**Tmed4 (Transmembrane p24 trafficking protein 4), Rattus norvegicus**

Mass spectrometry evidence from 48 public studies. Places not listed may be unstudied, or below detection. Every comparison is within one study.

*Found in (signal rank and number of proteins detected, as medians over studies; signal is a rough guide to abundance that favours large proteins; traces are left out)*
* spermatocytes; #510 of 4300 (1 study)
* R28 cells; #540 of 4200 (1 study)
* glomerulus; #710 of 6200 (1 study)
* Sertoli cells; #660 of 4400 (1 study)
* bone marrow mesenchymal stromal cells; #860 of 7300 (1 study)
* kidney tubules; #790 of 5900 (1 study)
* testis; #680 of 4400 (2 studies, 640 to 730)
* spermatids; #810 of 4200 (1 study)
* kidney; #1100 of 6200 (4 studies, 410 to 1300)
* submandibular gland; #980 of 4700 (1 study)
* lung; #1300 of 7600 (2 studies, 1300 to 1400)
* spinal cord; #1300 of 6700 (2 studies, 650 to 2000)
* atrial cardiomyocytes; #1100 of 4400 (1 study)
* cultured neuronal cells; #1500 of 6300 (1 study)
* INS-1E cells; #1500 of 6300 (2 studies, 1300 to 1700)
* NR8383 cells; #1500 of 6000 (1 study)
* INS-1 cells; #1500 of 5000 (1 study)
* heart left ventricle; #1400 of 3400 (3 studies, 1100 to 2000)
* neurointermediate lobe of pituitary; #2100 of 7400 (2 studies, 1700 to 2400)
* left atrium; #1900 of 5600 (1 study)
* left ventricle; #1900 of 5400 (1 study)
* PC12 cells; #1600 of 3600 (1 study)
* right atrium; #2100 of 5700 (1 study)
* cortical neurons; #2000 of 4700 (1 study)
* skeletal muscle; #1900 of 3400 (1 study)
* cardiomyocytes; #2200 of 4700 (2 studies, 1400 to 3000)
* heart; #2200 of 4600 (5 studies, 1600 to 3100)
* hippocampus; #3000 of 8500 (2 studies)
* liver; #2000 of 3600 (8 studies, middle half 1600 to 2100)
* cerebellum molecular layer; #2400 of 5100 (1 study)
* frontal cortex; #2700 of 5800 (2 studies, 2100 to 3300)
* right ventricle; #2800 of 5300 (1 study)
* cerebellar white matter; #2700 of 4900 (1 study)
* primitive heart tube; #3400 of 7100 (1 study)
* heart primordium; #3900 of 7200 (1 study)
* trigeminal ganglion; #3400 of 4800 (1 study)

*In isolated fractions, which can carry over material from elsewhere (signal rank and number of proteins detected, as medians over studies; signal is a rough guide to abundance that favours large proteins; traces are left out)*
* INS-1E cells, membranes; #650 of 9300 (1 study)
* L6 myoblasts, membranes; #820 of 6200 (1 study)
* INS-1E cells, nucleus; #1700 of 9300 (1 study)
* liver, microsomes; #1400 of 5400 (1 study)

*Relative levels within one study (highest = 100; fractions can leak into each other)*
* testis 100, kidney 68, lung 39, skeletal muscle 24
* microvascular fragment spheroids 100, angiotumoroids 93, tumor cell spheroids 50
* fractions of INS-1E cells: membranes 100, whole 43, nucleus 38, cytoplasm 1

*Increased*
* angiotumoroid (tumor cells plus microvascular fragments) vs tumor cell spheroid — angiotumoroids of primary rat breast tumor cells co-cultured with adipose-derived microvascular fragments in low-attachment culture vs spheroids of primary rat breast tumor cells grown in low-attachment culture — 1.8-fold (n=4)

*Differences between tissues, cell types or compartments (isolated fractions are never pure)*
* cytoplasm vs total lysate — Rattus norvegicus INS-1E cells — 36-fold lower (n=3)
* membrane fraction vs total lysate — Rattus norvegicus INS-1E cells — 1.8-fold higher (n=3)
* lung vs kidney — Rattus norvegicus — 1.9-fold lower (n=4)
* leg muscle vs kidney — Rattus norvegicus — 2.5-fold lower (n=4)
* testis vs liver — Rattus norvegicus — 2.3-fold higher (n=3)